## Staphylococcus aureus Cardiolipin synthase (SAOUHSC_02323)

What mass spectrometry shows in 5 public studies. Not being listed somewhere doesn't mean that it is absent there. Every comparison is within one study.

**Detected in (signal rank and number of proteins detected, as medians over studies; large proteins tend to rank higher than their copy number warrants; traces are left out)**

* cultured cells; no. 990 of 1500 (4 studies, 910 to 1100)

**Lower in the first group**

* monensin-resistant mutant 2 vs susceptible parent strain [Staphylococcus aureus USA300 JE2 strains grown in Mueller-Hinton broth]: 1.6x (n=2)
* monensin-resistant mutant 3 vs susceptible parent strain [Staphylococcus aureus USA300 JE2 strains grown in Mueller-Hinton broth]: 1.3x (n=2)
* monensin-resistant mutant 4 vs susceptible parent strain [Staphylococcus aureus USA300 JE2 strains grown in Mueller-Hinton broth]: 1.4x (n=2)